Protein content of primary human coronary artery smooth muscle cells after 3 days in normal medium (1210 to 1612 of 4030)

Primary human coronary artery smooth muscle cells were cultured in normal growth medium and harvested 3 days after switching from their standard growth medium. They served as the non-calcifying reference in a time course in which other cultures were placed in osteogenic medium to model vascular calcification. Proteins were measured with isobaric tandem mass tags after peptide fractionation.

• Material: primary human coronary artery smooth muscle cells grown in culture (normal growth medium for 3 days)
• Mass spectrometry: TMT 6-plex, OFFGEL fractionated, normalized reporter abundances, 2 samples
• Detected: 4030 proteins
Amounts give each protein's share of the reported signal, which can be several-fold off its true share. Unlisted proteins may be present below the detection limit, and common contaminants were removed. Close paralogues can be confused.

Rank,Gene,Amount (%)
1210,DIAPH1,0.019
1211,TGFBI,0.019
1212,HEL-S-77p,0.019
1213,BCAP29,0.019
1214,DUSP3,0.019
1215,ASL,0.019
1216,THBS2,0.019
1217,SPCS2,0.019
1218,ATP8B1,0.019
1219,ARL3,0.019
1220,A8K5S3,0.019
1221,DAG1,0.019
1222,RMDN1,0.019
1223,DYNLL2,0.019
1224,Q8TA92,0.019
1225,PHLDB1,0.019
1226,NDUFV1,0.019
1227,TLN2,0.019
1228,PTPA,0.019
1229,CPNE1,0.019
1230,LIMS1,0.019
1231,MAN2A1,0.019
1232,CNOT1,0.019
1233,TSNAX,0.019
1234,LANCL1,0.019
1235,OXSR1,0.019
1236,VPS29,0.019
1237,hCG_2043376,0.019
1238,FDPS,0.019
1239,B2RB23,0.019
1240,GMPS,0.019
1241,NOP2,0.019
1242,PRKAA1,0.019
1243,PXDN,0.019
1244,TMEM43,0.019
1245,A0A1U9X8I9,0.019
1246,STT3A,0.019
1247,Q8N2L6,0.019
1248,LYPLA2,0.019
1249,RPS4Y1,0.019
1250,B3KQQ9,0.019
1251,AGPS,0.019
1252,A0A140VJK2,0.019
1253,SLC44A1,0.019
1254,H3C1,0.019
1255,MESD,0.019
1256,CUL1,0.019
1257,DNCL1,0.019
1258,SRRT,0.019
1259,AP3S1,0.019
1260,NUP98,0.019
1261,PFKM,0.019
1262,NDUFS2,0.019
1263,CORO1B,0.019
1264,WASHC4,0.019
1265,DHX36,0.019
1266,XRN1,0.019
1267,ARFIP1,0.019
1268,STIM1,0.019
1269,SHOC2,0.019
1270,GIGYF2,0.018
1271,GTPBP4,0.018
1272,PIP4K2B,0.018
1273,ARHGDIB,0.018
1274,Q8N7G1,0.018
1275,GOLIM4,0.018
1276,PRMT3,0.018
1277,MYO5A,0.018
1278,DFNA5,0.018
1279,CD59,0.018
1280,AHSA1,0.018
1281,MME,0.018
1282,HMGN1,0.018
1283,HAGH,0.018
1284,DNAJC7,0.018
1285,A8K2S1,0.018
1286,SIPA1L1,0.018
1287,SNRPD2,0.018
1288,FARSA,0.018
1289,SUMF2,0.018
1290,ICAM1,0.018
1291,EPS8,0.018
1292,STK10,0.018
1293,GRPEL1,0.018
1294,UBE2V2,0.018
1295,WDFY1,0.018
1296,GRHPR,0.018
1297,SEPT10,0.018
1298,ACOT9,0.018
1299,SRPRB,0.018
1300,API5,0.018
1301,SEC62,0.018
1302,FAM114A2,0.018
1303,A8K9T8,0.018
1304,VAC14,0.018
1305,SH2D4A,0.018
1306,TSFM,0.018
1307,FUCA2,0.018
1308,RFTN1,0.018
1309,B2R5R5,0.018
1310,B2RBI2,0.018
1311,HSPG2,0.018
1312,EFHD2,0.018
1313,B2RAQ8,0.018
1314,H0YHG0,0.018
1315,MAPRE2,0.018
1316,A0A140VJZ4,0.018
1317,FST,0.018
1318,AKAP9,0.018
1319,TGFB1I1,0.018
1320,TMX1,0.018
1321,PFN2,0.018
1322,ADPGK,0.018
1323,PSMD9,0.018
1324,HSD17B11,0.018
1325,ATP5ME,0.018
1326,GPX1,0.018
1327,GSTK1,0.018
1328,GFPT2,0.018
1329,ANO6,0.018
1330,SLC25A1,0.018
1331,CPSF6,0.018
1332,B2R9S4,0.018
1333,SCYL1,0.018
1334,PAPPA,0.018
1335,SLC30A1,0.018
1336,AK2,0.018
1337,HMGA1,0.017
1338,SF1,0.017
1339,PREPL,0.017
1340,PITPNB,0.017
1341,EPHA2,0.017
1342,STAT2,0.017
1343,TM9SF2,0.017
1344,PKD2,0.017
1345,SLC12A2,0.017
1346,CPD,0.017
1347,HACD3,0.017
1348,B3KNU0,0.017
1349,NSUN2,0.017
1350,PSMB5,0.017
1351,SFRP4,0.017
1352,CHMP2B,0.017
1353,FBLIM1,0.017
1354,NAE1,0.017
1355,POFUT1,0.017
1356,SLC44A2,0.017
1357,CCAR1,0.017
1358,HNRNPF,0.017
1359,SLMAP,0.017
1360,CAMK2G,0.017
1361,TRIP10,0.017
1362,DPP9,0.017
1363,UMPS,0.017
1364,STK39,0.017
1365,UBE2K,0.017
1366,SPTLC1,0.017
1367,CSK,0.017
1368,KIF13A,0.017
1369,ABCD3,0.017
1370,NHLRC2,0.017
1371,ITGB5,0.017
1372,RPSA,0.017
1373,VPS16,0.017
1374,OGT,0.017
1375,SNX27,0.017
1376,SART3,0.017
1377,EPN1,0.017
1378,ARHGAP35,0.017
1379,ANP32A,0.017
1380,YTHDF2,0.017
1381,CAPNS1,0.017
1382,RRS1,0.017
1383,MAP2K3,0.017
1384,TOR1AIP1,0.017
1385,DOCK5,0.017
1386,SCAMP1,0.017
1387,CAPZA2,0.017
1388,WDR82,0.017
1389,HIBADH,0.016
1390,A8K4W5,0.016
1391,RBM25,0.016
1392,EXOC8,0.016
1393,HMCN1,0.016
1394,GFM1,0.016
1395,AK4,0.016
1396,UBXN4,0.016
1397,PBDC1,0.016
1398,PRKAR1A,0.016
1399,GFUS,0.016
1400,AGFG1,0.016
1401,CAB39,0.016
1402,HMGN4,0.016
1403,APOL2,0.016
1404,SUCLG1,0.016
1405,STAM,0.016
1406,MXRA7,0.016
1407,LARP7,0.016
1408,JAK1,0.016
1409,TCERG1,0.016
1410,NMI,0.016
1411,ABCC4,0.016
1412,DERA,0.016
1413,HMGCS1,0.016
1414,CD46,0.016
1415,BPGM,0.016
1416,PIP4K2C,0.016
1417,NFKB1,0.016
1418,SH3PXD2B,0.016
1419,HPRT1,0.016
1420,DCTN4,0.016
1421,APOA1BP,0.016
1422,GET3,0.016
1423,SNAP23,0.016
1424,HAPLN1,0.016
1425,ABRACL,0.016
1426,ITPA,0.016
1427,HEBP2,0.016
1428,UQCRC2,0.016
1429,SRP14,0.016
1430,DNAJB11,0.016
1431,LSM4,0.016
1432,PLCG1,0.016
1433,NDUFA8,0.016
1434,PSPC1,0.016
1435,AKT1,0.016
1436,ARHGEF1,0.016
1437,IGF2BP2,0.016
1438,ABCC1,0.016
1439,B3KR50,0.016
1440,APLP2,0.016
1441,EIF2B1,0.016
1442,ACAP2,0.016
1443,ELAVL1,0.016
1444,VATD,0.016
1445,MTR,0.016
1446,KIF1BP,0.016
1447,HZGJ,0.016
1448,WBP2,0.016
1449,SACM1L,0.016
1450,INF2,0.016
1451,RAB32,0.016
1452,NOP58,0.016
1453,B2R694,0.016
1454,SIL1,0.015
1455,G3BP2,0.015
1456,NIPSNAP1,0.015
1457,ADAM10,0.015
1458,DEK,0.015
1459,COL5A2,0.015
1460,PGRMC1,0.015
1461,DGKA,0.015
1462,CARM1,0.015
1463,SAMHD1,0.015
1464,PRDX4,0.015
1465,ITGA5,0.015
1466,PRPF6,0.015
1467,A0A140VJL0,0.015
1468,A8K6K7,0.015
1469,MMP1,0.015
1470,METAP2,0.015
1471,A8K6Y2,0.015
1472,CHMP4B,0.015
1473,VPS39,0.015
1474,COX6C,0.015
1475,DCLK1,0.015
1476,EIF3M,0.015
1477,B3KNJ3,0.015
1478,POGLUT2,0.015
1479,HSPA14,0.015
1480,GPC1,0.015
1481,GORASP2,0.015
1482,KIF3B,0.015
1483,HEL-S-115,0.015
1484,SRSF1,0.015
1485,A0A0A1HAV6,0.015
1486,CTNNB1,0.015
1487,PI4K2A,0.015
1488,B4E3D4,0.015
1489,AIP,0.015
1490,SH3GLB1,0.015
1491,STT3B,0.015
1492,HDGFL2,0.015
1493,USP8,0.015
1494,SFRP1,0.015
1495,ACSS2,0.015
1496,PPP6C,0.015
1497,ALDH3A2,0.015
1498,SDF2,0.015
1499,SEC13,0.015
1500,SERPINB8,0.015
1501,PTGES2,0.015
1502,ANXA3,0.015
1503,PNPT1,0.015
1504,RBMS1,0.015
1505,ARMC9,0.015
1506,PDPK1,0.015
1507,B2R5J1,0.015
1508,B2RDH6,0.015
1509,YES1,0.015
1510,A8K566,0.015
1511,PDE12,0.015
1512,MX2,0.015
1513,RPS6KA3,0.015
1514,ERI3,0.015
1515,RBBP7,0.015
1516,PDLIM3,0.015
1517,DOCK7,0.015
1518,ACAA1,0.015
1519,AAMDC,0.015
1520,GLTP,0.015
1521,CHMP3,0.015
1522,HSD17B10,0.015
1523,NAGA,0.015
1524,PITPNA,0.015
1525,ALDH6A1,0.015
1526,NSDHL,0.015
1527,GCC2,0.015
1528,ANK2,0.015
1529,VPS28,0.015
1530,ME2,0.015
1531,DKFZp686B04128,0.014
1532,RAB23,0.014
1533,B2R791,0.014
1534,FLJ10154,0.014
1535,HMOX2,0.014
1536,CD109,0.014
1537,HECTD1,0.014
1538,SEL1L,0.014
1539,ISG15,0.014
1540,HMGN2,0.014
1541,SSR4,0.014
1542,CIRBP,0.014
1543,B2RBP3,0.014
1544,EPG5,0.014
1545,HCFC1,0.014
1546,ERGIC1,0.014
1547,DEPTOR,0.014
1548,NUDT21,0.014
1549,NAV1,0.014
1550,CTHRC1,0.014
1551,PALS2,0.014
1552,PURA,0.014
1553,LPCAT2,0.014
1554,C9orf19,0.014
1555,TOMM34,0.014
1556,Q96KB3,0.014
1557,XPO7,0.014
1558,SORD,0.014
1559,CARMIL1,0.014
1560,NCEH1,0.014
1561,DDX23,0.014
1562,DYNLRB1,0.014
1563,QPRT,0.014
1564,B4E284,0.014
1565,RNPS1,0.014
1566,ARF6,0.014
1567,TBL1XR1,0.014
1568,GALNT5,0.014
1569,DIABLO,0.014
1570,DAP3,0.014
1571,B2R665,0.014
1572,DHX30,0.014
1573,NDUFA4,0.014
1574,CKB,0.014
1575,RAB35,0.014
1576,CTTNBP2NL,0.014
1577,RELCH,0.014
1578,SYNPO,0.014
1579,GMPPB,0.014
1580,TP53I3,0.014
1581,ABHD10,0.014
1582,LTBP1,0.014
1583,PHLDB2,0.014
1584,UBE2M,0.014
1585,FSTL1,0.014
1586,PCYT1A,0.014
1587,LSM2,0.014
1588,B3KTJ9,0.014
1589,PSMD4,0.014
1590,NRAS,0.014
1591,MRE11,0.014
1592,NDUFB7,0.014
1593,SETD3,0.014
1594,ADSS,0.014
1595,DDX18,0.014
1596,GIT2,0.014
1597,SMAP,0.013
1598,UQCRC1,0.013
1599,SMC1A,0.013
1600,RETSAT,0.013
1601,MICAL1,0.013
1602,SGPL1,0.013
1603,NDUFB3,0.013
1604,EIF2B4,0.013
1605,TMEM30A,0.013
1606,GNAI3,0.013
1607,CPT2,0.013
1608,SAMM50,0.013
1609,WDR12,0.013
1610,JTV1,0.013
1611,SUPT5H,0.013
1612,A0A140VJL8,0.013